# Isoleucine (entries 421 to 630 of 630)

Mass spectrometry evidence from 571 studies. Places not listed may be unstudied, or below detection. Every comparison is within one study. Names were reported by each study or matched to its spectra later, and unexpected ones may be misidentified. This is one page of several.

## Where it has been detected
* cultured cells (Streptococcus gordonii) — 1 study
* cultured cells (Streptococcus oralis) — 1 study
* feces (Sus scrofa) — 1 study
* feces (Sus scrofa with Escherichia coli) — 1 study
* cultured cells (Synechocystis sp. PCC 6803) — 1 study
* blood plasma (Tamiasciurus hudsonicus) — 1 study
* root (Thesium chinense) — 1 study
* haustorium (Thesium chinense) — 1 study
* cultured cells (Toxoplasma gondii) — 1 study
* bradyzoite tissue cysts (Toxoplasma gondii) — 1 study
* tachyzoites (Toxoplasma gondii) — 1 study
* flag leaf (Triticum aestivum) — 1 study
* seed (Vigna unguiculata) — 1 study
* wine (Vitis vinifera) — 1 study
* endosperm (Zea mays) — 1 study
* leaf (Zea mays with Cochliobolus heterostrophus) — 1 study
* shoot (Zea mays) — 1 study
* edible part (Zea mays) — 1 study
* gut (microbial community with Mus musculus) — 1 study
* small intestine contents (microbial community with Mus musculus) — 1 study
* cecal contents (microbial community with Mus musculus) — 1 study
* stromatolite mat (microbial community) — 1 study
* dental plaque (microbial community with Homo sapiens) — 1 study
* feces (microbial community with Mus musculus) — 1 study
* sea ice (microbial community) — 1 study
* feces (microbial community with Canis lupus familiaris) — 1 study
* small intestine lumen (microbial community with Homo sapiens) — 1 study
* stool (microbial community with Homo sapiens) — 1 study
* lake water (microbial community) — 1 study
* open ocean seawater (microbial community) — 1 study
* coastal seawater (microbial community) — 1 study
* cultured cells (microbial community) — 1 study
* surface seawater (microbial community) — 1 study
* deep chlorophyll maximum (microbial community) — 1 study

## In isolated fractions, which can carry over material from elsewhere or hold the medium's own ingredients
* cultured cells, culture medium (Escherichia coli) — 2 studies
* HL-1 cells, culture medium (Mus musculus) — 2 studies
* culture medium (Mus musculus) — 2 studies
* cultured cells, culture medium (Acinetobacter johnsonii) — 1 study
* cultured cells, culture medium (Acinetobacter radioresistens) — 1 study
* egg, polar extract (Apis mellifera) — 1 study
* leaf, apoplastic fluid (Arabidopsis thaliana) — 1 study
* cultured cells, culture medium (Eggerthella lenta) — 1 study
* cultured cells, ethyl acetate extract of culture broth (Escherichia coli) — 1 study
* BeWo cells, culture medium (Homo sapiens) — 1 study
* breast milk, fat fraction (Homo sapiens) — 1 study
* breast milk, skim fraction (Homo sapiens) — 1 study
* endometrial mesenchymal stem cells, culture medium (Homo sapiens) — 1 study
* HT-29 cells, culture medium (Homo sapiens) — 1 study
* Caco-2 cells, culture medium (Homo sapiens) — 1 study
* BT-474 cells, culture medium (Homo sapiens) — 1 study
* culture medium (Homo sapiens) — 1 study
* CAR-T cells, culture medium (Homo sapiens) — 1 study
* erythrocyte culture medium, culture medium (Homo sapiens) — 1 study
* erythrocyte culture medium, culture medium (Homo sapiens with Babesia divergens) — 1 study
* lymphoblastoid cell lines, culture medium (Homo sapiens) — 1 study
* neural progenitor cells, culture medium (Homo sapiens) — 1 study
* skeletal muscle, extramitochondrial buffer (Mus musculus) — 1 study
* skeletal muscle, mitochondrial matrix (Mus musculus) — 1 study
* C2C12 myotubes, culture medium (Mus musculus) — 1 study
* heart interstitial fluid, interstitial fluid (Mus musculus) — 1 study
* kidney interstitial fluid, interstitial fluid (Mus musculus) — 1 study
* liver interstitial fluid, interstitial fluid (Mus musculus) — 1 study
* lung interstitial fluid, interstitial fluid (Mus musculus) — 1 study
* mesenchymal stem cells, cytosol (Mus musculus) — 1 study
* mesenchymal stem cells, mitochondria (Mus musculus) — 1 study
* cultured cells, culture medium (Streptococcus mutans) — 1 study
* HEC-1-A cells, culture medium (Streptococcus pyogenes with Homo sapiens) — 1 study
* cultured cells, culture medium (Veillonella parvula) — 1 study
* feces, extracellular vesicles (microbial community with Homo sapiens) — 1 study
* reactor water, culture medium (microbial community) — 1 study

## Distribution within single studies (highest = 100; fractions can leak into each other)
* Canis lupus familiaris: duodenum 100, ileum 96, rectum 38, colon 36
* Canis lupus familiaris: ileum 100, duodenum 36, colon 3, rectum 2
* Quercus ilex: root 100, acorn 41, leaf 16

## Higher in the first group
* Tfam knockout vs wild type, in FACS-sorted alveolar macrophages from bronchoalveolar lavage of adult mice: 1.8× (n=3)
* glucose deprivation (24 h) vs untreated, in human BIN-67 ovarian cancer cells: 2× (n=4)
* glutamine deprivation (24 h) vs untreated, in human BIN-67 ovarian cancer cells: 2.9× (n=4)
* insulin withdrawal (about 8 h) vs insulin infusion in type 1 diabetes, in blood plasma of adult humans: 2.2× (n=8)
* type 1 diabetes after insulin withdrawal vs non-diabetic controls, in blood plasma of adult humans: 2× (n=8)
* diabetic vs healthy, both fasted, in serum of adult dogs: 1.7× (n=15)
* diabetic vs healthy, both fed, in serum of adult dogs: 1.6× (n=12)
* diabetic vs healthy, both fasted, in serum of pet dogs: 1.7× (n=9)
* chronic 1% CCl4 vs olive oil control, in serum of adult mice: 2× (n=6)
* chronic 5% CCl4 vs olive oil control, in serum of adult mice: 2.3× (n=6)
* chronic 10% CCl4 vs olive oil control, in serum of adult mice: 2.3× (n=6)
* Hif1a knockout vs wild type, both untreated, in bone marrow-derived macrophages from mice: 1.8× (n=4)
* PTEN, TP53, CDKN2A and CDKN2B knockout vs wild type, both 4 months old, in human iPSC-derived brain organoids: 2.2× (n=5)
* 20 mM dimethylmalonate vs untreated, in human BT-474 breast cancer cells: 2.5× (n=3)
* 1 µM rotenone vs untreated (24 h), in human BT-474 breast cancer cells: 1.6× (n=3)
* 2 µM rotenone vs untreated (24 h), in human BT-474 breast cancer cells: 1.5× (n=3)
* 5 µM rotenone vs untreated (24 h), in human BT-474 breast cancer cells: 1.5× (n=3)
* 20 µM rotenone vs untreated (24 h), in human BT-474 breast cancer cells: 1.9× (n=3)
* 40 µM rotenone vs untreated (24 h), in human BT-474 breast cancer cells: 1.6× (n=3)
* 10 µM Fasnall vs vehicle, in human BT-474 breast cancer cells: 1.6× (n=3)
* 20 µM Fasnall vs vehicle, in human BT-474 breast cancer cells: 1.9× (n=3)
* 40 µM Fasnall vs vehicle, in human BT-474 breast cancer cells: 2.5× (n=3)
* 40 uM Fasnall vs untreated, in human BT-474 breast cancer cells (intracellular metabolites): 2.2× (n=3)
* metronidazole vs placebo, both on high-fat diet, in cecal contents of 129S1/SvImJ mice: 2× (n=4)
* DSS colitis (1.5% DSS for 5 days) vs control, in cecal contents of C57BL/6 mice: 16× (n=5)
* ampicillin vs vehicle, both with mock gavage, in cecum tissue of 8-week-old female C57BL/6J mice: 2.8× (n=5)
* high-fat high-sucrose (western) diet vs chow diet, in cecum of male C57BL/6J mice: 2.3× (n=3)
* streptozotocin-induced type 1 diabetes vs vehicle, in cortex of microwave-fixed adult mice: 2.1× (n=7)
* ridA knockout vs wild type, in Salmonella enterica serovar Typhimurium cells grown in M9 minimal medium: 1.6× (n=6)
* ridA Rid2 Rid7 triple knockout vs wild type, in Salmonella enterica serovar Typhimurium cells grown in M9 minimal medium: 1.6× (n=6)
* ridA knockout vs wild type, in Salmonella enterica cells grown in M9 minimal medium: 1.7× (n=6)
* ridA Rid2 Rid7 triple knockout vs wild type, in Salmonella enterica cells grown in M9 minimal medium: 1.8× (n=6)
* nos complement vs nos mutant, in Staphylococcus aureus cells grown 4 h in tryptic soy broth without dextrose: 1.8× (n=3)
* rapamycin vs DMSO, wild-type, in Saccharomyces cerevisiae cells grown in YPAD medium: 2× (n=4)
* rapamycin vs DMSO, gem1 knockout, in Saccharomyces cerevisiae cells grown in YPAD medium: 3.1× (n=4)
* PolG D256A mutant vs wild-type PolG tumor-derived cell lines, in culture medium conditioned by mouse non-small-cell lung cancer tumor-derived cell lines: 2.4× (n=4)
* streptozotocin-induced type 1 diabetes vs vehicle, in dorsal vagal complex of microwave-fixed adult mice: 2× (n=8)
* drought vs control conditions during seed production, in embryos dissected from dry mature seeds of barley landrace HOR 2110 (B1): 1.6× (n=3)
* 5 nM rotenone vs vehicle (DMSO), in whole zebrafish embryos at 48 h post-fertilization: 1.6× (n=3)
* Escherichia coli colonization vs germ-free, in feces of germ-free C57BL/6 mice: 2.7× (n=3)
* colorectal cancer vs healthy control, in extracellular vesicles isolated from stool of adults: 2.1× (n=36)
* exclusive enteral nutrition diet vs omnivore diet, in stool of healthy adult volunteers: 2× (n=10)
* age 2 months vs birth, in feces of infants and young children: 2.1× (n=40)
* age 6 months vs birth, in feces of infants and young children: 2.3× (n=40)
* age 24 months vs birth, in feces of infants and young children: 2.6× (n=40)
* colorectal adenoma vs healthy controls, in human feces: 1.7× (n=30)
* colorectal cancer vs healthy controls, in human feces: 1.5× (n=30)
* Crohn disease vs healthy controls, in feces of adult humans: 2.1× (n=16)
* Crohn's disease vs healthy controls, in human feces: 2.4× (n=27)
* ketogenic diet vs standard diet, in feces of AOM/DSS-treated C57BL/6 mice with a humanized gut microbiome: 2× (n=8)
* specific pathogen free microbiota vs germ-free, in feces of adult male C57BL/6 mice: 3.7× (n=6)
* high temperature vs control temperature, 7 days, in flag leaves of bread wheat cultivar Sonalika: 3× (n=6)
* high temperature vs control temperature, 10 days, in flag leaves of stay-green bread wheat genotype: 2.1× (n=6)
* C9orf72 BAC transgene vs wild type, both given saline, in frontal cortex of 6-month-old C9orf72 BAC transgenic mice vs frontal cortex of 6-month-old wild-type littermate mice: 1.6× (n=6)
* muscle insulin receptor and IGF-1 receptor double knockout vs control, both saline-treated, in gastrocnemius muscle of mice: 1.5× (n=6)
* 48 h fasting vs control, in gastrocnemius muscle of 4-month-old male C57BL/6J mice: 2× (n=4)
* KPC tumor-bearing vs saline control, young mice, in gastrocnemius muscle of young (8-week-old) male mice: 1.9× (n=5)
* CHCHD10 S55L mutant vs wild type at 225 days, in heart tissue of mice: 1.6× (n=5)
* ndufs2-/- vs wild type, in whole 7-day-old zebrafish larvae: 15× (n=3)
* drought for 12 days vs well-watered, wild type, in rosette leaves of 3-week-old Arabidopsis thaliana Col-0 (DR5 line) plants: 5.2× (n=5)
* drought for 14 days vs well-watered, wild type, in rosette leaves of 3-week-old Arabidopsis thaliana Col-0 (DR5 line) plants: 21× (n=5)
* drought for 12 days vs well-watered, hda6 mutant, in rosette leaves of 3-week-old Arabidopsis thaliana Col-0 (DR5 line) plants: 3.1× (n=5)
* drought for 14 days vs well-watered, hda6 mutant, in rosette leaves of 3-week-old Arabidopsis thaliana Col-0 (DR5 line) plants: 2.6× (n=4)
* Cochliobolus heterostrophus inoculation vs mock, both at 28°C, in leaves of 14-day-old maize plants: 3× (n=6)
* Cochliobolus heterostrophus inoculation vs mock, both after heat stress and return to 28°C, in leaves of 14-day-old maize plants: 6.8× (n=4)
* ischemic cardiomyopathy vs donor, males, in left ventricular myocardium of human hearts: 2.5× (n=7)
* dilated cardiomyopathy vs donor, males, in left ventricular myocardium of human hearts: 1.9× (n=7)
* day 1 vs day 7 after birth, in liver of C57BL/6 mice: 2.1× (n=3)
* homocysteine medium (24 h) vs methionine medium, in human MDA-MB-468 breast cancer cells: 1.9× (n=4)
* homocysteine medium (48 h) vs methionine medium, in human MDA-MB-468 breast cancer cells: 2.3× (n=4)
* BCS vs vehicle, in human NALM6 leukemia cells: 1.6× (n=3)
* melanized pupae vs red-eye pupae, in whole pupae of the alfalfa leafcutting bee Megachile rotundata: 2.7× (n=20)
* once-daily prednisone vs vehicle, in quadriceps muscle of 6-month-old male DBA/2J-mdx mice: 2.5× (n=3)
* germinated 24 h (30 °C, 6 h light, 110% water) vs soaked 5 h, in seeds of cowpea (Vigna unguiculata): 8.8× (n=3)
* 35 °C vs 25 °C germination, both dark and 80% water, in seeds of cowpea (Vigna unguiculata): 6.1× (n=3)
* 35 °C vs 25 °C germination, both 12 h light and 140% water, in seeds of cowpea (Vigna unguiculata): 1.9× (n=3)
* early imbibition at 25°C (12 h) vs dry seeds, in seeds of Lens culinaris cv. Anicia: 4.4× (n=3)
* late (24 h) vs early (12 h) imbibition at 25°C, in seeds of Lens culinaris cv. Anicia: 7.2× (n=3)
* early imbibition at 30°C (8 h) vs dry seeds, in seeds of Lens culinaris cv. Anicia: 5.9× (n=3)
* late (24 h) vs early (8 h) imbibition at 30°C, in seeds of Lens culinaris cv. Anicia: 5.2× (n=3)
* acc1-5 mutant vs wild type, in 12-day-old Arabidopsis thaliana Col-0 seedlings: 2× (n=7)
* 12 h vs 2 min after shift from high CO2 to ambient air, cytGLYK line, in shoots of 2-week-old Arabidopsis thaliana Col plants grown under high CO2: 5.5× (n=3)
* muscle insulin receptor and IGF-1 receptor double knockout vs control, in skeletal muscle of mice: 1.8× (n=6)
* streptozotocin vs control, in skeletal muscle of mice: 2.5× (n=6)
* 5-FU vs untreated, in tumor-bearing mice, in skeletal muscle of BALB/c mice: 2.3× (n=6)
* 9 Gy irradiation vs not irradiated, both saline-infused, in spleen of mice: 1.8× (n=4)
* 10 Gy irradiation vs not irradiated, both saline-infused, in spleen of mice: 1.8× (n=4)
* 11 Gy irradiation vs not irradiated, both saline-infused, in spleen of mice: 1.7× (n=4)
* 9 Gy irradiation vs not irradiated, both iron-infused, in spleen of mice: 1.6× (n=5); this study has 2 more such comparisons
* propylparaben exposure vs control, in urine of Korean children: 1.7× (n=91)
* last week before death vs more than 12 weeks before death, in urine of patients with lung cancer: 1.7× (n=25)
* cholelithiasis with Liver-Gallbladder Damp-Heat syndrome vs healthy, in urine of adults with cholelithiasis vs urine of adults: 2.1× (n=28)

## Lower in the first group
* MDI differentiation day 4 vs undifferentiated, in mouse 3T3-L1 cells: 1.5× (n=3)
* MDI differentiation day 8 vs undifferentiated, in mouse 3T3-L1 cells: 13× (n=3)
* day 7 of differentiation vs day 0, control siRNA, in mouse 3T3-L1 cells: 2.6× (n=3)
* 120 min vs 0 min of insulin infusion, early fasting, in blood plasma of fasting northern elephant seals: 1.9× (n=5)
* 60 min vs 0 min of insulin infusion, late fasting, in blood plasma of fasting northern elephant seals: 2.4× (n=4)
* 120 min vs 0 min of insulin infusion, late fasting, in blood plasma of fasting northern elephant seals: 2.9× (n=5)
* long-chain triglyceride ketogenic diet vs control diet, in plasma of mice bearing A375 human melanoma xenografts: 1.5× (n=11)
* LCT-MCT ketogenic diet vs control diet, in plasma of mice bearing A375 human melanoma xenografts: 1.7× (n=10)
* long-chain triglyceride ketogenic diet vs control diet, in plasma of mice bearing WM3311 human melanoma xenografts: 1.5× (n=10)
* LCT-MCT ketogenic diet vs control diet, in plasma of mice bearing WM3311 human melanoma xenografts: 1.6× (n=10)
* sepsis-induced direct ARDS vs non-ARDS controls, in serum of human adults: 1.6× (n=30)
* nurses aged 7-10 days vs newly emerged workers, in brains of honeybee workers: 1.6× (n=15)
* experienced foragers vs newly emerged workers, in brains of honeybee workers: 2.1× (n=11)
* antimicrobials vs untreated control, in brain of adult zebrafish: 1.8× (n=8)
* metronidazole vs placebo, both on high-fat diet, in cecal contents of C57BL/6J mice: 2.1× (n=4)
* vancomycin vs placebo, both on high-fat diet, in cecal contents of C57BL/6J mice: 2.8× (n=4)
* fiber-rich vs fiber-free diet, both germ-free, in cecal contents of germ-free BALB/c mice: 1.8× (n=4)
* fiber-rich vs fiber-free diet, both colonized with 14SM, in cecal contents of BALB/c mice colonized with a 14-member synthetic human gut microbiota: 9.5× (n=4)
* 14SM colonization vs germ-free, both on fiber-rich diet, in cecal contents of BALB/c mice colonized with a 14-member synthetic human gut microbiota vs cecal contents of germ-free BALB/c mice: 4.4× (n=4)
* Fragile X syndrome vs typically developing, in postmortem cortex of adult human males: 2.3× (n=6)
* CNS leukemia vs healthy control, in cerebrospinal fluid of adult NOD-SCID mice: 2.6× (n=4)
* gem1 knockout vs wild-type, both DMSO, in Saccharomyces cerevisiae cells grown in YPAD medium: 1.5× (n=4)
* Bacteroides acidifaciens colonization vs germ-free, in feces of germ-free C57BL/6 mice: 6.5× (n=4)
* clindamycin with synbiotic (end of 21-day treatment) vs baseline, in feces of healthy adult domestic shorthair research cats: 4.1× (n=7)
* experienced foragers vs newly emerged workers (day 0), in guts (crop removed) of Apis mellifera worker honeybees: 1.6× (n=11)
* SNAT2 knockout (no doxycycline) vs SNAT2 re-expressed (doxycycline), in mouse HY15549 iSNAT2 KPC pancreatic cancer cells (endogenous Slc38a2 deleted, dox-inducible human SLC38A2): 1.9× (n=5)
* atovaquone (10x IC50, 2.5 h) vs untreated, in MACS-purified trophozoite-stage Plasmodium falciparum-infected red blood cells from culture: 1.7× (n=3)
* Dars2 knockout vs control, both Dars2 fl/fl mice given tamoxifen, in intestinal epithelial cells from the proximal small intestine of adult Dars2 fl/fl mice: 1.5× (n=8)
* day 21 vs day 7 after birth, in liver of C57BL/6 mice: 2.8× (n=5)
* day 28 vs day 7 after birth, in liver of C57BL/6 mice: 3× (n=5)
* day 56 vs day 7 after birth, in liver of C57BL/6 mice: 3.4× (n=5)
* Fasnall (6 h) vs control, in liver of adult female NSG mice: 1.9× (n=3)
* hSPAR overexpression vs empty vector, in human MDA-MB-231 breast cancer cells: 2.5× (n=3)
* hSPAR-C overexpression vs empty vector, in human MDA-MB-231 breast cancer cells: 2.3× (n=3)
* LCT-MCT ketogenic diet vs control diet, in A375 human melanoma xenograft tumors in mice: 1.6× (n=10)
* antimicrobials vs untreated control, in skeletal muscle of adult zebrafish: 1.5× (n=9)
* high vs low oxygen pressure, both with 160 mg/L CTAB plus 3 g/L ammonium, in filtered water from membrane biofilm reactors degrading CTAB, composite and polypropylene membranes pooled: 2.9× (n=6)
* rotenone and malonate added to 9 uM palmitate vs 9 uM palmitate alone, both at 20 min, in extramitochondrial buffer of isolated skeletal muscle mitochondria from C57BL/6J mice: 2.4× (n=5)
* BST204 100 mg/kg plus 5-FU vs 5-FU alone, in tumor-bearing mice, in skeletal muscle of BALB/c mice: 2× (n=6)
* BST204 200 mg/kg plus 5-FU vs 5-FU alone, in tumor-bearing mice, in skeletal muscle of BALB/c mice: 1.7× (n=6)
* fasting for 4 hours vs fed ad libitum, in whole Caenorhabditis elegans worms: 2.9× (n=3)

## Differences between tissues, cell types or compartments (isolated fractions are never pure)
* colon vs ileum, in intestinal contents of healthy adult dogs: 8.1× lower (n=6)
* kidney vs liver, in Mus musculus: 1.9× lower (n=3)
* kidney vs liver, in Mus musculus: 1.5× lower (n=3)
* root vs leaf, in Quercus ilex: 5.5× higher (n=3)